# Blood plasma metabolites of untreated wild-type rats (negative-ion LC-MS)

EDTA plasma was taken from wild-type rats before any treatment. It served as the baseline in a study that later induced diabetes with streptozotocin, a toxin that destroys insulin-producing pancreatic beta cells. The project asks whether plasma metabolites shift alongside changes in tubuloglomerular feedback, the kidney mechanism that adjusts glomerular filtration to the salt load reaching the distal tubule.

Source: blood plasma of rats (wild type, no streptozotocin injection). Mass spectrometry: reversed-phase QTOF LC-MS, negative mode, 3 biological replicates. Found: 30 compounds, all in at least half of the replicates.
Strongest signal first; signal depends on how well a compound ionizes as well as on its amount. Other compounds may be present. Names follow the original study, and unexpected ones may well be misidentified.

* Oleic acid
* Hyodeoxycholic acid
* 3-Hydroxy-3-methylglutaric acid
* Phenylalanine
* Malic acid
* LPE 18:0
* Uric acid
* 2-Hydroxy-3-methylbutyric acid
* 3-(4-Hydroxyphenyl)lactic acid
* Isoleucine
* Citramalic acid
* Cholic acid
* FA 20:1
* Uridine
* Tyrosine
* Mevalonic acid
* Adipic acid
* Ursodiol
* Retinoic acid
* Benzoic acid
* Deoxyuridine
* Kynurenic acid
* Behenic acid
* Tricosanoic acid
* Erucic acid
* S-Adenosylhomocysteine
* Lithocholic acid
* Glycocholic acid: detected in 2 of 3
* Gluconic acid: detected in 2 of 3
* AMP

Free fatty acids, led by oleic acid, and bile acids such as hyodeoxycholic and cholic acid head the list, alongside organic acids like malic and 3-hydroxy-3-methylglutaric acid. Signal intensity in negative-ion mode depends strongly on how readily each compound ionizes, so the order is not a direct ranking of concentration.